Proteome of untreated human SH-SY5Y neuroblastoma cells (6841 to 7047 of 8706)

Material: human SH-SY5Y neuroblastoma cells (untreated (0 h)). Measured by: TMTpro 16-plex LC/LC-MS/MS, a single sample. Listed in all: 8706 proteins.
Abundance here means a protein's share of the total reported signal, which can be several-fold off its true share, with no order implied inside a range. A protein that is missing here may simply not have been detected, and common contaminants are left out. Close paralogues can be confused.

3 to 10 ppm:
* ACE – Angiotensin-converting enzyme
* ADGRG1 – Adhesion G-protein coupled receptor G1
* ADISSP – Adipose-secreted signaling protein
* AEBP2 – Zinc finger protein AEBP2
* AFAP1 – Actin filament-associated protein 1
* AGTPBP1 – Cytosolic carboxypeptidase 1
* AMBRA1 – Activating molecule in BECN1-regulated autophagy protein 1
* AMER1 – APC membrane recruitment protein 1
* ANO10 – Anoctamin-10
* APLF – Aprataxin and PNK-like factor
* ARF6 – ADP-ribosylation factor 6
* ARHGAP29 – Rho GTPase-activating protein 29
* ARHGAP32 – Rho GTPase-activating protein 32
* ARID3A – AT-rich interactive domain-containing protein 3A
* ARMCX5 – Armadillo repeat-containing X-linked protein 5
* ARSB – Arylsulfatase B
* ATAD5 – ATPase family AAA domain-containing protein 5
* ATP5MC3 – ATP synthase F(0) complex subunit C3, mitochondrial
* AZI2 – 5-azacytidine-induced protein 2
* B3KR51 – cDNA FLJ33692 fis, clone BRAWH2003000
* B4DSA7 – cDNA FLJ60847, highly similar to Homo sapiens denticleless homolog (DTL), mRNA
* BCKDK – Branched-chain alpha-ketoacid dehydrogenase kinase
* BTBD1 – BTB/POZ domain-containing protein 1
* BTN3A1 – Butyrophilin subfamily 3 member A1
* BUD31 – Protein BUD31 homolog
* CACHD1 – VWFA and cache domain-containing protein 1
* CALCOCO1 – Calcium-binding and coiled-coil domain-containing protein 1
* CAMK2A – Calcium/calmodulin-dependent protein kinase
* CAMK2D – Calcium/calmodulin-dependent protein kinase type II subunit delta
* CAMKMT – Calmodulin-lysine N-methyltransferase
* CBX4 – E3 SUMO-protein ligase CBX4
* CCDC138 – Coiled-coil domain-containing protein 138
* CCNT2 – Cyclin-T2
* CD44 – CD44 antigen
* CDCA5 – Sororin
* CDK16 – Cyclin-dependent kinase 16
* CENPI – Centromere protein I
* CENPM – Centromere protein M
* CFAP410 – Cilia- and flagella-associated protein 410
* CHAT – Choline O-acetyltransferase
* CHPT1_102091507_450aa
* CLIP3 – CAP-Gly domain-containing linker protein 3
* CLMN – Calmin
* CLUAP1 – Clusterin-associated protein 1
* CMTR2 – Cap-specific mRNA (nucleoside-2'-O-)-methyltransferase 2
* CTAGE3P – Putative cTAGE family member 3
* CYBA – Cytochrome b-245 light chain
* CYLD – Ubiquitin carboxyl-terminal hydrolase CYLD
* CYTH2 – Cytohesin-2
* DDB2 – DNA damage-binding protein 2
* DEAF1 – Deformed epidermal autoregulatory factor 1 homolog
* DHRS7B – Dehydrogenase/reductase SDR family member 7B
* DNAAF2 – Protein kintoun
* EAPP – E2F-associated phosphoprotein
* ELFN1 – Protein ELFN1
* EMC4 – ER membrane protein complex subunit 4
* ENPP4 – Bis(5'-adenosyl)-triphosphatase ENPP4
* EOGT – EGF domain-specific O-linked N-acetylglucosamine transferase
* ERCC1 – DNA excision repair protein ERCC-1
* FAM110A – Protein FAM110A
* FAM111B – Serine protease FAM111B
* FAM117B – Protein FAM117B
* FAM120C – Constitutive coactivator of PPAR-gamma-like protein 2
* FAM177A1 – Protein FAM177A1
* FAM185A – Protein FAM185A
* FAM241B – Protein FAM241B
* FAM32A – Protein FAM32A
* FAM3A – Protein FAM3A
* FBP1 – Fructose-1,6-bisphosphatase 1
* FBXO5 – F-box only protein 5
* FEM1B – Protein fem-1 homolog B
* FGD3 – FYVE, RhoGEF and PH domain-containing protein 3
* FHIP2A – FHF complex subunit HOOK interacting protein 2A
* FKBP9P1 – Putative FK506-binding protein 9-like protein
* FNDC3B – Fibronectin type III domain-containing protein 3B
* FOSL2 – Fos-related antigen 2
* FRAT2 – GSK-3-binding protein FRAT2
* GALNT16 – Polypeptide N-acetylgalactosaminyltransferase 16
* GALNT17 – Polypeptide N-acetylgalactosaminyltransferase 17
* GDAP2 – Ganglioside-induced differentiation-associated protein 2
* GLIPR2 – Golgi-associated plant pathogenesis-related protein 1
* GPRIN3 – G protein-regulated inducer of neurite outgrowth 3
* HAND1 – Heart- and neural crest derivatives-expressed protein 1
* HDDC2 – 5'-deoxynucleotidase HDDC2
* HELZ2 – 3'-5' exoribonuclease HELZ2
* HOXD8 – Homeobox protein Hox-D8
* HPCAL4 – Hippocalcin-like protein 4
* IFT57 – Intraflagellar transport protein 57 homolog
* ILRUN – Protein ILRUN
* KHDC4 – KH homology domain-containing protein 4
* KIF18B – Kinesin-like protein KIF18B
* KIZ – Centrosomal protein kizuna
* KLHL22 – Kelch-like protein 22
* LCMT2 – tRNA wybutosine-synthesizing protein 4
* LMCD1 – LIM and cysteine-rich domains protein 1
* LONRF2 – LON peptidase N-terminal domain and RING finger protein 2
* LPCAT3 – Lysophospholipid acyltransferase 5
* LRCH1 – Leucine-rich repeat and calponin homology domain-containing protein 1
* LRIF1 – Ligand-dependent nuclear receptor-interacting factor 1
* MAEA – E3 ubiquitin-protein transferase MAEA
* MAP3K1 – Mitogen-activated protein kinase kinase kinase 1
* MAPK7 – Mitogen-activated protein kinase 7
* MBTPS1 – Membrane-bound transcription factor site-1 protease
* MIS18A – Protein Mis18-alpha
* MTHFR – Methylenetetrahydrofolate reductase (NADPH)
* MTMR7 – Phosphatidylinositol-3-phosphate phosphatase MTMR7
* MZT2B – Mitotic-spindle organizing protein 2B
* NARS2 – Asparaginyl-tRNA synthetase
* NBEAL2 – Neurobeachin-like protein 2
* NCAN – Neurocan core protein
* NDRG1 – Protein NDRG1
* NEK3 – Serine/threonine-protein kinase Nek3
* NGRN – Neugrin
* NMU – Neuromedin-U
* NRXN2 – Neurexin-2
* NUBPL – Iron-sulfur cluster transfer protein NUBPL
* NUDT8 – Mitochondrial coenzyme A diphosphatase NUDT8
* NYNRIN – Protein NYNRIN
* OSBPL10 – Oxysterol-binding protein-related protein 10
* PANK1 – Pantothenate kinase 1
* PARVB – Beta-parvin
* PAXIP1 – PAX-interacting protein 1
* PCDH17 – Protocadherin-17
* PCNX3 – Pecanex-like protein 3
* PDE3A – cGMP-inhibited 3',5'-cyclic phosphodiesterase 3A
* PDPK1 – 3-phosphoinositide-dependent protein kinase 1
* PECR – Peroxisomal trans-2-enoyl-CoA reductase
* PEDS1 – Plasmanylethanolamine desaturase 1
* PGS1 – CDP-diacylglycerol--glycerol-3-phosphate 3-phosphatidyltransferase, mitochondrial
* PHACTR3 – Phosphatase and actin regulator 3
* PI4KB – Phosphatidylinositol 4-kinase beta
* PIGO – GPI ethanolamine phosphate transferase 3, catalytic subunit
* PIP4K2C – Phosphatidylinositol 5-phosphate 4-kinase type-2 gamma
* PLD1 – Phospholipase D1
* PPP1R26 – Protein phosphatase 1 regulatory subunit 26
* PPP1R3D – Protein phosphatase 1 regulatory subunit 3D
* PRKAB1 – 5'-AMP-activated protein kinase subunit beta-1
* PTGIS – Prostacyclin synthase
* PTGR1 – Prostaglandin reductase 1
* PTPRN – Receptor-type tyrosine-protein phosphatase-like N
* PXN – Paxillin
* Q9P1D2 – PRO2472
* R3HDM2 – R3H domain-containing protein 2
* RAB25 – Ras-related protein Rab-25
* RAB28 – Ras-related protein Rab-28
* RAP1GAP – Rap1 GTPase-activating protein 1
* RAP2B – Ras-related protein Rap-2b
* RASA3 – Ras GTPase-activating protein 3
* RBCK1 – RanBP-type and C3HC4-type zinc finger-containing protein 1
* REC8 – Meiotic recombination protein REC8 homolog
* RHOF – Rho-related GTP-binding protein RhoF
* RIMS3 – Regulating synaptic membrane exocytosis protein 3
* RPP25 – Ribonuclease P protein subunit p25
* RSL24D1 – Probable ribosome biogenesis protein RLP24
* RTKN2 – Rhotekin-2
* RUNDC3B – RUN domain-containing protein 3B
* RWDD1 – RWD domain-containing protein 1
* SDHC – Succinate dehydrogenase cytochrome b560 subunit, mitochondrial
* SETBP1 – SET-binding protein
* SFT2D3 – Vesicle transport protein SFT2C
* SH3BP5L – SH3 domain-binding protein 5-like
* SHC1 – SHC-transforming protein 1
* SIK2 – Serine/threonine-protein kinase SIK2
* SKA2 – Spindle and kinetochore-associated protein 2
* SLC25A33 – Solute carrier family 25 member 33
* SLC27A2 – Long-chain fatty acid transport protein 2
* SLC29A3 – Equilibrative nucleoside transporter 3
* SLC38A2 – Sodium-coupled neutral amino acid symporter 2
* SLC66A2 – Solute carrier family 66 member 2
* SLC6A6 – Transporter
* SNX14 – Sorting nexin-14
* SORCS3 – VPS10 domain-containing receptor SorCS3
* SP2 – Transcription factor Sp2
* SPRY4 – Protein sprouty homolog 4
* STK25 – Serine/threonine-protein kinase 25
* STX4 – Syntaxin-4
* SVIP – Small VCP/p97-interacting protein
* SYT11 – Synaptotagmin-11
* TADA3 – Transcriptional adapter 3
* TAF11 – Transcription initiation factor TFIID subunit 11
* TBC1D25 – TBC1 domain family member 25
* TBC1D9 – TBC1 domain family member 9
* TCAIM – T-cell activation inhibitor, mitochondrial
* TCTN2 – Tectonic-2
* TGS1 – Trimethylguanosine synthase
* THAP11 – THAP domain-containing protein 11
* TICRR – Treslin
* TIMM23 – Mitochondrial import inner membrane translocase subunit Tim23
* TNKS2 – Poly [ADP-ribose] polymerase tankyrase-2
* TOMM40L – Mitochondrial import receptor subunit TOM40B
* TPST1 – Protein-tyrosine sulfotransferase 1
* TTLL4 – Tubulin monoglutamylase TTLL4
* UBE2D3 – Ubiquitin-conjugating enzyme E2 D3
* UBL7 – Ubiquitin-like protein 7
* ULK1 – Serine/threonine-protein kinase ULK1
* USH2A – Usherin
* WDFY1 – WD repeat and FYVE domain-containing protein 1
* XIAP – E3 ubiquitin-protein ligase XIAP
* YIPF3 – Protein YIPF3
* ZBED4 – Zinc finger BED domain-containing protein 4
* ZC3H7B – Zinc finger CCCH domain-containing protein 7B
* ZEB2 – Zinc finger E-box-binding homeobox 2
* ZNF410 – Zinc finger protein 410
* ZNF646 – Zinc finger protein 646
* ZNF667 – Zinc finger protein 667
* ZRANB3 – DNA annealing helicase and endonuclease ZRANB3
* ZUP1 – Zinc finger-containing ubiquitin peptidase 1